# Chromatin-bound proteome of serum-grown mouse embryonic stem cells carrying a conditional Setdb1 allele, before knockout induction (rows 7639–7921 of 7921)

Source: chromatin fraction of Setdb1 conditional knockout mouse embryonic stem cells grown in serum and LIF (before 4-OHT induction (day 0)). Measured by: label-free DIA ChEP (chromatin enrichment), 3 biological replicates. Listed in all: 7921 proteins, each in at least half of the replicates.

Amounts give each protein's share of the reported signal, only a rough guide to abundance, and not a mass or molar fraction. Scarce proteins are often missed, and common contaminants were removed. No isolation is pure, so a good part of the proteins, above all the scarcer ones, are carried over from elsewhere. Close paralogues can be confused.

| gene | share (ppm) | detected in | known location |
| --- | --- | --- | --- |
| Nfkbib | 0.055 | 3/3 | cytoplasm and nucleus |
| Tmem38b | 0.055 | 3/3 | endoplasmic reticulum |
| Cdr2 | 0.055 | 2/3 |  |
| Pomt2 | 0.055 | 3/3 | endoplasmic reticulum |
| Neurod1 | 0.054 | 3/3 | cytoplasm and nucleus |
| Bmpr1a | 0.054 | 2/3 | cell membrane and cell surface |
| Ttc38 | 0.054 | 3/3 |  |
| Sbf2 | 0.054 | 3/3 | cytoplasm and perinuclear region |
| Q3UJC8 | 0.054 | 3/3 |  |
| Zfp758 | 0.054 | 3/3 |  |
| Zfp72 | 0.053 | 3/3 |  |
| Abtb1 | 0.053 | 2/3 | cytoplasm |
| Pip4k2a | 0.053 | 3/3 | cell membrane and nucleus |
| Cdr2l | 0.053 | 2/3 |  |
| Entpd6 | 0.052 | 3/3 | Golgi and secreted |
| Ehhadh | 0.052 | 3/3 | peroxisome |
| Reln | 0.052 | 2/3 | secreted and extracellular space |
| Lrp5 | 0.052 | 3/3 | membrane and endoplasmic reticulum |
| Dnajc19 | 0.052 | 2/3 | mitochondrion |
| Eurl | 0.051 | 3/3 |  |
| Mknk1 | 0.051 | 3/3 |  |
| Stom | 0.051 | 2/3 | cell membrane and cytoplasm |
| Dpp8 | 0.051 | 3/3 | cytoplasm |
| Depdc1a | 0.051 | 3/3 | nucleus |
| Xpr1 | 0.051 | 2/3 | cell membrane |
| Dmrtc1c1 | 0.05 | 3/3 |  |
| Bbs2 | 0.05 | 2/3 | cell projection and cilium membrane |
| 1700030K09Rik | 0.05 | 2/3 |  |
| Wipi1 | 0.05 | 3/3 | Golgi and endosome |
| Cdin1 | 0.05 | 3/3 | nucleus and cytoplasm |
| Gnai1 | 0.049 | 3/3 | nucleus and cytoplasm |
| Kif24 | 0.049 | 3/3 | cytoplasm and cytoskeleton |
| Pik3ca | 0.049 | 2/3 |  |
| Ccdc28a | 0.048 | 3/3 |  |
| Gpn2 | 0.048 | 3/3 |  |
| Pi4k2b | 0.048 | 2/3 | cytoplasm and cytosol |
| Borcs5 | 0.048 | 3/3 |  |
| Atp6ap1 | 0.048 | 3/3 | endoplasmic reticulum and cytoplasmic vesicle |
| Alg3 | 0.047 | 3/3 | endoplasmic reticulum |
| Gde1 | 0.047 | 2/3 | cell membrane and cytoplasmic vesicle membrane |
| Zfp943 | 0.046 | 3/3 |  |
| Rnf166 | 0.046 | 3/3 | cytoplasm |
| Mef2a | 0.046 | 3/3 | nucleus |
| Limch1 | 0.046 | 2/3 |  |
| Fosl1 | 0.045 | 3/3 | nucleus |
| Slc1a4 | 0.045 | 2/3 | membrane and melanosome |
| Foxr2 | 0.045 | 3/3 | nucleus |
| Erlin1 | 0.045 | 3/3 | endoplasmic reticulum |
| Elk4 | 0.045 | 2/3 | nucleus |
| Dop1b | 0.045 | 3/3 | early endosome membrane and Golgi |
| Avpi1 | 0.044 | 3/3 |  |
| Nkx2-4 | 0.044 | 3/3 | nucleus |
| Ank2 | 0.044 | 3/3 | cytoplasm and cytoskeleton |
| Npc1 | 0.043 | 2/3 | late endosome membrane and lysosome |
| Tigd5 | 0.043 | 2/3 | nucleus |
| Hic1 | 0.043 | 2/3 | nucleus |
| Lysmd1 | 0.043 | 3/3 |  |
| Fdxacb1 | 0.043 | 3/3 |  |
| Rcc1l | 0.043 | 2/3 | mitochondrion |
| Ccdc57 | 0.043 | 3/3 | cytoplasm and cytoskeleton |
| Znf672 | 0.043 | 2/3 | nucleus |
| Zbtb37 | 0.042 | 3/3 |  |
| Bloc1s4 | 0.042 | 3/3 | cytoplasm |
| Gk | 0.042 | 2/3 | mitochondrion and nucleus |
| Tpst1 | 0.042 | 3/3 | Golgi |
| Cep20 | 0.042 | 2/3 | cytoplasm and cytoskeleton |
| Tmem165 | 0.042 | 3/3 | Golgi |
| Fosl2 | 0.041 | 3/3 | nucleus |
| Alad | 0.041 | 3/3 | cytoplasm and cytosol |
| Ccdc91 | 0.041 | 3/3 | membrane and Golgi |
| Tpst2 | 0.041 | 2/3 | Golgi |
| Zhx1 | 0.041 | 3/3 | nucleus |
| Trabd | 0.041 | 2/3 |  |
| Pou2f3 | 0.04 | 3/3 |  |
| Clcn6 | 0.04 | 2/3 | late endosome membrane |
| Dmxl2 | 0.04 | 2/3 | cytoplasmic vesicle and secretory vesicle |
| Usp45 | 0.039 | 2/3 | photoreceptor inner segment and cytoplasm |
| Lgals8 | 0.039 | 3/3 | cytoplasmic vesicle and cytoplasm |
| Rnpepl1 | 0.039 | 2/3 |  |
| R3hdm2 | 0.039 | 3/3 | nucleus |
| Mavs | 0.039 | 3/3 | mitochondrion and peroxisome |
| Mapkbp1 | 0.038 | 3/3 | cytoplasm and nucleus |
| Gpat3 | 0.037 | 2/3 | endoplasmic reticulum |
| Gna12 | 0.037 | 2/3 | cell membrane and lateral cell membrane |
| Hebp2 | 0.037 | 2/3 | cytoplasm and mitochondrion |
| Crebl2 | 0.037 | 3/3 | nucleus |
| Snx7 | 0.037 | 2/3 |  |
| Adap2 | 0.036 | 3/3 | cytoplasm and cell membrane |
| Sil1 | 0.035 | 3/3 | endoplasmic reticulum |
| Pierce1 | 0.035 | 3/3 | cytoplasm and cytoskeleton |
| Sh3bp5l | 0.035 | 3/3 |  |
| Ebp | 0.034 | 3/3 | endoplasmic reticulum and nucleus |
| Acap3 | 0.034 | 3/3 |  |
| Ankrd50 | 0.034 | 3/3 |  |
| Tenm4 | 0.034 | 3/3 | cell membrane and cell projection |
| Coq8a | 0.034 | 2/3 | mitochondrion |
| Rangrf | 0.034 | 3/3 | nucleus and cytoplasm |
| Mcc | 0.034 | 2/3 |  |
| Tmem87a | 0.034 | 2/3 | cell membrane and Golgi |
| Lca5 | 0.033 | 3/3 | cytoplasm and cytoskeleton |
| Sort1 | 0.033 | 3/3 | Golgi and endosome membrane |
| Klf7 | 0.033 | 2/3 | nucleus |
| Dclre1b | 0.033 | 3/3 | chromosome and telomere |
| Stat5a | 0.033 | 3/3 | cytoplasm and nucleus |
| Plch1 | 0.032 | 3/3 | cytoplasm and membrane |
| Rnf39 | 0.032 | 3/3 |  |
| Radx | 0.032 | 3/3 | chromosome |
| Pdlim3 | 0.032 | 3/3 | cytoplasm and myofibril |
| Depdc5 | 0.032 | 2/3 | lysosome and cytoplasm |
| Lmf1 | 0.032 | 3/3 | endoplasmic reticulum |
| Dtna | 0.032 | 3/3 | cytoplasm and synapse |
| Zfp81 | 0.031 | 3/3 |  |
| Zdhhc5 | 0.031 | 2/3 | cell membrane |
| Rps6ka2 | 0.031 | 3/3 | nucleus and cytoplasm |
| Bmi1 | 0.03 | 2/3 | nucleus and cytoplasm |
| Lrig2 | 0.03 | 3/3 | cell membrane and cytoplasm |
| Zranb1 | 0.03 | 3/3 |  |
| Irs1 | 0.03 | 3/3 | cytoplasm and nucleus |
| Thap3 | 0.03 | 2/3 |  |
| Map7d3 | 0.029 | 2/3 | cytoplasm and cytoskeleton |
| Ttc32 | 0.029 | 3/3 |  |
| Ninl | 0.029 | 2/3 | cytoplasm and cytoskeleton |
| Pex7 | 0.029 | 3/3 | cytoplasm and cytosol |
| Fah | 0.029 | 3/3 |  |
| D3Ertd751e | 0.028 | 2/3 |  |
| Pnp2 | 0.028 | 3/3 |  |
| Golm1 | 0.028 | 3/3 | Golgi |
| Ccser2 | 0.028 | 3/3 | cytoplasm and cytoskeleton |
| Axin1 | 0.028 | 3/3 | cytoplasm and nucleus |
| Dpysl4 | 0.028 | 3/3 | cytoplasm |
| Ablim1 | 0.027 | 2/3 | cytoplasm and cytoskeleton |
| Fem1aa | 0.027 | 3/3 | mitochondrion and cytoplasm |
| Mettl22 | 0.027 | 3/3 | nucleus |
| Arrb1 | 0.027 | 3/3 | cytoplasm and nucleus |
| Tmem259 | 0.026 | 3/3 | endoplasmic reticulum |
| Ascl2 | 0.026 | 3/3 | nucleus |
| Stx17 | 0.026 | 3/3 | endoplasmic reticulum and smooth endoplasmic reticulum membrane |
| Spsb3 | 0.026 | 3/3 | nucleus |
| Dnajb2 | 0.026 | 3/3 | cytoplasm and nucleus |
| Ranbp6 | 0.026 | 3/3 | cytoplasm and nucleus |
| Sec14l2 | 0.025 | 3/3 | cytoplasm and nucleus |
| Sash1 | 0.025 | 2/3 | cytoplasm |
| Tstd2 | 0.025 | 2/3 |  |
| Pigh | 0.025 | 3/3 | cytoplasm |
| Ipp | 0.025 | 2/3 | cytoplasm and cytoskeleton |
| Pter | 0.024 | 2/3 | cytoplasm and cytosol |
| Atg4d | 0.024 | 3/3 | cytoplasm and mitochondrion |
| Pid1 | 0.024 | 2/3 | cytoplasm |
| Map3k6 | 0.024 | 3/3 |  |
| Atp2a3 | 0.024 | 3/3 | endoplasmic reticulum and sarcoplasmic reticulum membrane |
| Sgsm2 | 0.023 | 2/3 | cytoplasm and melanosome |
| Homer1 | 0.023 | 3/3 | cytoplasm and postsynaptic density |
| Zdhhc18 | 0.023 | 2/3 | Golgi |
| Zfp395 | 0.023 | 3/3 |  |
| Dtx1 | 0.022 | 3/3 | cytoplasm and nucleus |
| Rft1 | 0.022 | 2/3 | endoplasmic reticulum |
| Abhd17b | 0.022 | 3/3 | cell membrane and recycling endosome membrane |
| Rasal1 | 0.022 | 3/3 |  |
| Dab2 | 0.022 | 2/3 | cytoplasmic vesicle and clathrin-coated vesicle membrane |
| Reep1 | 0.022 | 3/3 | membrane and mitochondrion |
| Ccdc166 | 0.021 | 3/3 |  |
| Foxr1 | 0.021 | 3/3 | nucleus and cytoplasm |
| Vezt | 0.02 | 2/3 | cell membrane and cell projection |
| Znf235 | 0.02 | 3/3 | nucleus |
| Mknk2 | 0.02 | 3/3 | cytoplasm and nucleus |
| Iho1 | 0.02 | 3/3 | chromosome |
| Sbk1 | 0.02 | 3/3 | cytoplasm |
| Fam178b | 0.02 | 2/3 |  |
| Shld3 | 0.02 | 3/3 | chromosome |
| Tchh | 0.02 | 2/3 |  |
| Zswim4 | 0.02 | 2/3 |  |
| Emc3 | 0.02 | 3/3 | endoplasmic reticulum |
| Ddit3 | 0.019 | 3/3 | cytoplasm and nucleus |
| Tdrd5 | 0.019 | 3/3 | cytoplasm |
| Plekha6 | 0.019 | 2/3 |  |
| Ube3d | 0.019 | 2/3 | cytoplasm |
| Klhl21 | 0.019 | 2/3 | cytoplasm and cytoskeleton |
| Atg16l2 | 0.019 | 3/3 | cytoplasm and cytosol |
| Kctd12 | 0.019 | 2/3 | presynaptic cell membrane and postsynaptic cell membrane |
| Stxbp4 | 0.018 | 2/3 | cytoplasm |
| Misp3 | 0.018 | 3/3 |  |
| Plpp3 | 0.018 | 2/3 | cell membrane and basolateral cell membrane |
| Zxdb | 0.018 | 2/3 | nucleus |
| Lrp1 | 0.018 | 2/3 | cell membrane and membrane |
| Rfxank | 0.017 | 2/3 | cytoplasm and nucleus |
| Mapk11 | 0.017 | 3/3 | cytoplasm and nucleus |
| Pfkfb4 | 0.017 | 3/3 |  |
| Zfp712 | 0.017 | 3/3 |  |
| Chchd5 | 0.017 | 2/3 | mitochondrion |
| Bloc1s3 | 0.017 | 2/3 | cytoplasm |
| M1ap | 0.017 | 2/3 | cytoplasm |
| Nprl2 | 0.016 | 3/3 | lysosome |
| Tulp4 | 0.016 | 2/3 | cytoplasm |
| Septin3 | 0.016 | 3/3 | cytoplasm and cytoskeleton |
| Dpy19l4 | 0.016 | 2/3 | membrane |
| Dact2 | 0.015 | 3/3 |  |
| Smtnl2 | 0.015 | 3/3 |  |
| Mbd5 | 0.015 | 3/3 | nucleus and chromosome |
| Hycc1 | 0.015 | 2/3 | cytoplasm and cytosol |
| Arfgef3 | 0.014 | 2/3 | cytoplasmic vesicle and secretory vesicle |
| Mtres1 | 0.014 | 2/3 | mitochondrion |
| Gm29394 | 0.014 | 2/3 |  |
| Ppard | 0.014 | 3/3 | nucleus |
| Dnajc12 | 0.014 | 2/3 | cytoplasm |
| Haghl | 0.014 | 3/3 |  |
| Sox11 | 0.013 | 2/3 | nucleus |
| Abhd1 | 0.013 | 3/3 | membrane |
| Aopep | 0.013 | 3/3 |  |
| Pnma2 | 0.013 | 3/3 | nucleus and nucleolus |
| Ptrh1 | 0.013 | 2/3 |  |
| Gpbp1l1 | 0.013 | 3/3 | nucleus |
| Rbm43 | 0.013 | 3/3 |  |
| Mapt | 0.013 | 3/3 | cytoplasm and cytosol |
| Ccdc134 | 0.013 | 3/3 | endoplasmic reticulum and secreted |
| Tub | 0.012 | 3/3 | cytoplasm and nucleus |
| Stambpl1 | 0.012 | 3/3 |  |
| Phyhip | 0.012 | 3/3 |  |
| Aif1l | 0.012 | 3/3 | cytoplasm and cytoskeleton |
| Rdm1 | 0.012 | 2/3 | nucleus and cytoplasm |
| Mypop | 0.012 | 3/3 | nucleus |
| Serpinb1a | 0.012 | 3/3 | secreted and cytoplasm |
| Abcg1 | 0.011 | 3/3 | endoplasmic reticulum and Golgi |
| Calb2 | 0.011 | 2/3 | synapse and cell projection |
| Ttpa | 0.011 | 3/3 | cytoplasm |
| Gramd1b | 0.011 | 2/3 | endoplasmic reticulum and cell membrane |
| Gbp2 | 0.01 | 2/3 | cytoplasmic vesicle membrane and Golgi |
| Sox3 | 0.01 | 3/3 | nucleus |
| Synrg | 0.01 | 3/3 | cytoplasm and cytosol |
| Frat2 | 0.01 | 3/3 |  |
| Glis3 | 0.01 | 3/3 | nucleus |
| Frmd5 | 0.0098 | 3/3 | cell junction and adherens junction |
| Fkbp1b | 0.0098 | 2/3 | cytoplasm and sarcoplasmic reticulum |
| Rassf2 | 0.0097 | 3/3 | nucleus and cytoplasm |
| Slc39a4 | 0.0097 | 3/3 | cell membrane and recycling endosome membrane |
| Ppfia4 | 0.0094 | 3/3 |  |
| Tmem102 | 0.0093 | 3/3 | cell membrane |
| Mafa | 0.0087 | 3/3 | nucleus |
| Trpc4ap | 0.0086 | 2/3 | cytoplasm and perinuclear region |
| Tcf19 | 0.0085 | 3/3 | nucleus |
| Fbxl15 | 0.0083 | 2/3 | cytoplasm |
| Ubxn2a | 0.0078 | 3/3 | Golgi and endoplasmic reticulum |
| Mmgt1 | 0.0076 | 3/3 | endoplasmic reticulum and Golgi |
| Kif5c | 0.0076 | 3/3 | cytoplasm and cytoskeleton |
| Selenok | 0.0075 | 2/3 | endoplasmic reticulum and cell membrane |
| Endov | 0.0075 | 3/3 | cytoplasm and nucleus |
| Get1 | 0.0073 | 2/3 | endoplasmic reticulum |
| Hs2st1 | 0.007 | 2/3 | Golgi |
| Plekha4 | 0.0069 | 2/3 |  |
| Zscan18 | 0.0066 | 2/3 |  |
| Palm | 0.0066 | 3/3 | cell membrane and cell projection |
| Garem1 | 0.0064 | 2/3 |  |
| Usp53 | 0.0063 | 2/3 | cell junction and tight junction |
| Ap3m2 | 0.006 | 2/3 | Golgi and cytoplasmic vesicle membrane |
| Xrcc2 | 0.006 | 3/3 | nucleus |
| Zfp14 | 0.0059 | 3/3 | nucleus |
| Igsf3 | 0.0057 | 2/3 | membrane |
| Tp73 | 0.0055 | 3/3 | nucleus and cytoplasm |
| Rab3b | 0.0054 | 3/3 | cell membrane and Golgi |
| Klhdc9 | 0.0054 | 2/3 |  |
| Poglut3 | 0.0054 | 2/3 | endoplasmic reticulum |
| Slc44a2 | 0.0054 | 2/3 | cell membrane and mitochondrion |
| Urgcp | 0.005 | 2/3 | cytoplasm and nucleus |
| Snai1 | 0.005 | 2/3 | nucleus and cytoplasm |
| Abhd14b | 0.0048 | 3/3 |  |
| Crybg2 | 0.0047 | 2/3 |  |
| Hnf1a | 0.0045 | 3/3 | nucleus |
| Nus1 | 0.0045 | 2/3 | endoplasmic reticulum |
| Fam241a | 0.0043 | 2/3 | membrane |
| Oaz1 | 0.0043 | 2/3 |  |
| Myb | 0.0037 | 2/3 |  |
| Doc2a | 0.0033 | 2/3 | cytoplasmic vesicle and secretory vesicle |
| Klhl5 | 0.0032 | 3/3 |  |
| Atg9a | 0.003 | 2/3 | preautophagosomal structure membrane and cytoplasmic vesicle |
| Fancc | 0.003 | 2/3 | nucleus and cytoplasm |
| Nphp3 | 0.0028 | 3/3 | cell projection and cilium |
| Evc | 0.0028 | 2/3 | cell membrane and cytoplasm |
| Sh3gl2 | 0.0024 | 2/3 | cytoplasm and membrane |
| Nhs | 0.002 | 2/3 |  |
| Dnaaf19 | 0.0019 | 2/3 | cytoplasm and cell projection |
| Pja2 | 0.0017 | 3/3 | cytoplasm and cell membrane |
| Mon1b | 0.0016 | 2/3 |  |
| Bend6 | 0.0015 | 3/3 | nucleus |
| Chpf2 | 0.00089 | 2/3 |  |